== CTHT_0055580 – 26S proteasome regulatory subunit rpn11-like protein in Chaetomium thermophilum ==

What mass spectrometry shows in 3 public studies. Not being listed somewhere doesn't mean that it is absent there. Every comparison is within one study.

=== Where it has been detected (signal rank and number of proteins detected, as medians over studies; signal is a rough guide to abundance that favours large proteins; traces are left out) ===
* cultured cells  #750 of 5000 (1 study)
* mycelium  #1100 of 3700 (1 study)

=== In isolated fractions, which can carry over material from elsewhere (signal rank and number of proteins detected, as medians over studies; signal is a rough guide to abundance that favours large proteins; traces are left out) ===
* cultured cells, high-molecular-weight SEC fractions  #170 of 3000 (1 study)